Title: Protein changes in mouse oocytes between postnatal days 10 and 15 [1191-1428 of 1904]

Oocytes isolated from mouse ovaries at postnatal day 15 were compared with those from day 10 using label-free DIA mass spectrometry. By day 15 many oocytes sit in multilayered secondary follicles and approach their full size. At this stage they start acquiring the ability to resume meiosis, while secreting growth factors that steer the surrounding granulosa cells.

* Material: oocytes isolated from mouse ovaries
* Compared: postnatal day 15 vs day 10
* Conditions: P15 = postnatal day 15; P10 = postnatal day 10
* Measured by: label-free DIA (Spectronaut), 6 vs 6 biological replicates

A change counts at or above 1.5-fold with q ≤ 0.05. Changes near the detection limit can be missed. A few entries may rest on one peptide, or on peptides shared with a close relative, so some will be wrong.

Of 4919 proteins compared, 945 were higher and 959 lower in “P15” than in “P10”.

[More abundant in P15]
Gene name	Fold change	Replicates agreeing	q
Plaa	1.9×	6/6	2e-06
Cald1	1.9×	6/6	0.0006
Ngly1	1.9×	6/6	2e-06
Lrrc14	1.9×	4/4	0.02
Snap47	1.9×	5/6	0.04
Atp6v1b2	1.9×	6/6	2e-06
Hikeshi	1.9×	5/6	0.01
Pithd1	1.9×	6/6	0.0003
Mprip	1.9×	6/6	0.002
Arf6	1.9×	6/6	3e-05
Eya1	1.9×	5/5	0.009
Mapk3	1.9×	6/6	1e-05
Tbcc	1.9×	6/6	0.002
Pdia5	1.9×	6/6	0.0004
Fsd1	1.9×	6/6	8e-05
Aldh4a1	1.9×	6/6	2e-05
Nin	1.9×	6/6	0.01
Sh3pxd2a	1.9×	4/4	0.02
Camlg	1.9×	6/6	0.02
Klhl12	1.9×	6/6	0.005
Pfkl	1.8×	6/6	0.0004
Gltp	1.8×	6/6	0.002
Tmem184b	1.8×	4/4	0.03
Arhgap1	1.8×	6/6	3e-05
Itgav	1.8×	5/6	0.01
Vkorc1	1.8×	6/6	8e-05
Actn3	1.8×	6/6	0.001
Gys1	1.8×	6/6	9e-06
Ppox	1.8×	6/6	4e-05
Ncstn	1.8×	6/6	0.005
Pcmt1	1.8×	6/6	0.002
Uggt1	1.8×	6/6	0.002
Ndufaf8	1.8×	5/5	0.02
Cibar1	1.8×	6/6	0.005
Slc25a35	1.8×	6/6	1e-05
Slc12a7	1.8×	6/6	0.0001
Vta1	1.8×	6/6	1e-05
Impdh1	1.8×	3/3	0.001
Tmed3	1.8×	6/6	0.003
Ccz1	1.8×	6/6	0.002
Mdh1	1.8×	6/6	0.0009
Rab35	1.8×	6/6	0.0003
Hmces	1.8×	6/6	2e-05
Fbln1	1.8×	5/6	0.005
Erlec1	1.8×	6/6	0.0002
Tubg1	1.8×	6/6	2e-05
Prkcsh	1.8×	6/6	3e-06
Snx12	1.8×	6/6	1e-06
Gpm6b	1.8×	6/6	0.02
Fdxr	1.8×	6/6	0.02
Ceacam20	1.8×	6/6	0.0003
Ctnna1	1.8×	6/6	5e-05
Hyou1	1.8×	6/6	3e-07
Romo1	1.8×	6/6	4e-05
Pycr3	1.8×	6/6	9e-06
Ctnnd1	1.8×	6/6	0.002
Atp6v1e1	1.8×	6/6	1e-05
Pik3c3	1.8×	6/6	4e-05
Slc25a31	1.8×	6/6	7e-06
Cdk5	1.8×	6/6	3e-05
Dlgap5	1.8×	6/6	2e-05
Nae1	1.8×	6/6	5e-05
Chmp5	1.8×	6/6	0.001
Cldn4	1.8×	5/5	0.007
Elob	1.8×	6/6	6e-06
Tfrc	1.8×	6/6	4e-05
Ksr1	1.8×	6/6	0.01
Tubb2a	1.8×	6/6	3e-05
Ufsp2	1.8×	6/6	0.0008
Mindy1	1.8×	6/6	0.0003
Pdha1	1.8×	6/6	2e-06
Fbxo7	1.8×	6/6	3e-05
Cds1	1.8×	6/6	0.0001
Nup35	1.8×	6/6	3e-05
Scamp2	1.8×	6/6	0.002
Dcpp2	1.8×	4/4	0.01
Mpc2	1.8×	6/6	3e-05
Mlec	1.8×	6/6	0.0008
Bcl2l1	1.8×	6/6	0.02
Mavs	1.8×	6/6	0.0003
Napa	1.8×	6/6	3e-06
Spa17	1.8×	6/6	0.009
Arpc2	1.8×	6/6	4e-05
Ccdc50	1.8×	5/6	0.05
Pdxp	1.8×	6/6	8e-05
Capzb	1.8×	6/6	5e-06
Rab4a	1.8×	6/6	2e-05
Tmem63b	1.8×	6/6	0.003
Rfx7	1.8×	5/5	0.002
Tuba3a	1.8×	6/6	2e-05
Prdx2	1.8×	6/6	2e-06
Tacc2	1.8×	6/6	1e-05
Slc11a2	1.8×	6/6	0.0001
Atg4b	1.8×	6/6	0.01
Nup205	1.8×	6/6	0.001
Asph	1.7×	6/6	0.02
Csnk1e	1.7×	6/6	0.0007
Arf5	1.7×	6/6	1e-05
Ttc9c	1.7×	6/6	3e-05
Tpm2	1.7×	6/6	5e-05
Becn1	1.7×	6/6	0.0002
Ube4b	1.7×	6/6	0.0001
Tubb1	1.7×	5/5	0.004
Clcc1	1.7×	6/6	4e-05
Dag1	1.7×	5/5	0.02
Snx3	1.7×	6/6	1e-06
Anxa6	1.7×	6/6	9e-05
Uhrf1	1.7×	6/6	8e-07
Man2c1	1.7×	6/6	8e-05
Kpna7	1.7×	6/6	2e-05
Vps11	1.7×	6/6	0.008
Rictor	1.7×	6/6	0.0001
Ahsa1	1.7×	6/6	1e-05
Golm1	1.7×	6/6	0.0004
Syngr3	1.7×	6/6	1e-05
Ppa2	1.7×	6/6	0.0007
Dld	1.7×	6/6	0.0005
Akr1cl	1.7×	6/6	0.03
Gsta3	1.7×	6/6	0.002

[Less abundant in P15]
Gene	Fold change	Replicates agreeing	q
Tktl1	2×	6/6	0.006
Wdr81	2×	5/5	0.005
Usp10	2×	6/6	0.002
Luc7l3	2×	6/6	0.0003
Rab18	2×	6/6	2e-06
Gpkow	2×	6/6	0.002
Timm50	2×	6/6	4e-06
Sf3a1	2×	6/6	0.0002
Gfpt1	2×	6/6	0.0002
Ndufa3	2×	6/6	0.007
Ypel5	2×	6/6	0.02
Uba5	2×	6/6	0.004
Snx6	2×	6/6	0.0004
Srpk2	2×	5/5	0.01
Luc7l	2×	6/6	0.0004
Cpd	2×	6/6	0.001
Cdkn1b	2×	6/6	0.0005
Phgdh	2×	6/6	0.0002
Mrps18b	2×	6/6	6e-05
Grwd1	2×	5/5	0.05
Taldo1	2×	6/6	4e-06
Naa15	2×	6/6	2e-06
Plpp3	2×	6/6	0.005
Arhgef18	1.9×	6/6	0.001
Ckap2	1.9×	3/3	0.02
Srpk1	1.9×	6/6	9e-06
Mrpl9	1.9×	6/6	0.0002
Urod	1.9×	6/6	0.0003
Elmo2	1.9×	6/6	0.0007
Elavl1	1.9×	6/6	8e-05
Hnrnph2	1.9×	6/6	2e-05
Gcn1	1.9×	6/6	7e-06
Fen1	1.9×	6/6	0.002
Ythdf3	1.9×	6/6	0.0009
Mrpl47	1.9×	6/6	0.006
Ddrgk1	1.9×	6/6	0.003
Rbm26	1.9×	6/6	2e-05
Drap1	1.9×	6/6	0.001
Sf3b2	1.9×	6/6	8e-05
Sfpq	1.9×	6/6	1e-05
Snrnp40	1.9×	6/6	4e-05
Smarca4	1.9×	6/6	0.0008
Tbc1d15	1.9×	6/6	4e-06
Sf3b5	1.9×	6/6	0.03
Abcf2	1.9×	5/6	0.01
Tkt	1.9×	6/6	0.0002
Cpox	1.9×	6/6	0.0009
Rfc2	1.9×	6/6	8e-05
Snd1	1.9×	6/6	2e-05
Mrps34	1.9×	6/6	8e-05
Tom1	1.9×	6/6	2e-05
Stau2	1.9×	6/6	0.0009
Galt	1.9×	6/6	0.0004
Polr3a	1.9×	6/6	0.002
Ehd1	1.9×	6/6	0.001
Hnrnpdl	1.9×	6/6	6e-05
Nup58	1.9×	6/6	0.01
Coq8b	1.9×	6/6	0.001
Apex1	1.9×	6/6	0.008
Ubap2l	1.9×	6/6	4e-05
Maea	1.9×	6/6	6e-06
Alg9	1.9×	5/5	0.03
Rabl6	1.9×	5/6	0.03
Neurl4	1.9×	6/6	0.01
Map1b	1.9×	6/6	9e-05
Fbl	1.9×	6/6	9e-06
Cpne1	1.9×	6/6	0.003
Septin14	1.9×	5/5	0.004
Snrpb2	1.9×	6/6	0.01
mt-Nd3	1.9×	6/6	0.009
Bzw1	1.9×	6/6	1e-05
Cacybp	1.9×	6/6	1e-05
Las1l	1.9×	6/6	0.02
Pabpc4	1.9×	6/6	6e-07
Acadl	1.9×	6/6	0.001
U2af1	1.9×	6/6	3e-05
Znrd2	1.9×	6/6	0.002
Synj2bp	1.9×	3/3	0.01
Hdac2	1.9×	6/6	1e-05
Sts	1.9×	5/5	0.008
Ddx17	1.9×	5/6	0.01
Lrpprc	1.9×	6/6	5e-06
Ttn	1.9×	6/6	3e-05
Med30	1.9×	2/2	0.03
Hnrnpl	1.9×	6/6	1e-05
Zc3h18	1.9×	5/6	0.03
Ttc38	1.9×	6/6	0.0001
Hadh	1.9×	6/6	0.0002
Lmnb1	1.9×	6/6	0.001
Mrpl23	1.9×	6/6	0.008
Mycbp	1.8×	6/6	6e-05
Pym1	1.8×	5/6	0.03
Cox7c	1.8×	6/6	0.0003
Acin1	1.8×	6/6	0.0007
Smu1	1.8×	6/6	0.0004
Mrpl19	1.8×	6/6	0.004
Carmil1	1.8×	6/6	0.007
Gopc	1.8×	6/6	0.002
Mia3	1.8×	6/6	0.0001
Rel	1.8×	6/6	0.002
Ctnnbl1	1.8×	6/6	0.0003
Uxs1	1.8×	6/6	0.0003
Trim24	1.8×	6/6	0.003
Tmem9	1.8×	5/6	0.02
Sf3b6	1.8×	6/6	0.0003
Fmr1	1.8×	6/6	1e-05
Fbxo38	1.8×	6/6	3e-05
Abcf3	1.8×	6/6	4e-06
Dnajc2	1.8×	6/6	0.01
Msh2	1.8×	6/6	0.0002
Chaf1b	1.8×	6/6	5e-05
Dr1	1.8×	6/6	0.001
Tom1l1	1.8×	6/6	0.0005
Ptcd3	1.8×	6/6	0.003
Lage3	1.8×	6/6	0.002
Rbbp4	1.8×	6/6	0.0004
Pgm3	1.8×	6/6	0.0005
Cep72	1.8×	6/6	0.02
Tmed1	1.8×	6/6	0.003